# MSMEG_2350 (Probable S-adenosylmethionine-dependent methyltransferase MSMEG_2350/MSMEI_2290), Mycolicibacterium smegmatis

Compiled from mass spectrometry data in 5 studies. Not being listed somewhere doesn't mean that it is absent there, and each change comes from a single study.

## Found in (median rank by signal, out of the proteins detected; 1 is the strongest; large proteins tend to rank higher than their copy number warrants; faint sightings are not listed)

  cultured cells: rank 1300 of 3500 (5 studies, 860 to 2300)

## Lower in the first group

  Mycolicibacterium smegmatis MC2 155 cultures grown in 7H9 medium; heat shock 45 °C for 3 h vs 37 °C, wild type: 2.8-fold (n=3)
  ribosomes purified by sucrose cushion from Mycolicibacterium smegmatis mc2155 cultured in Sauton's medium without zinc supplementation; ΔaltRP deletion vs ΔaltRP complemented with the altRP operon, zinc-limited: quantified only in complemented (n=5)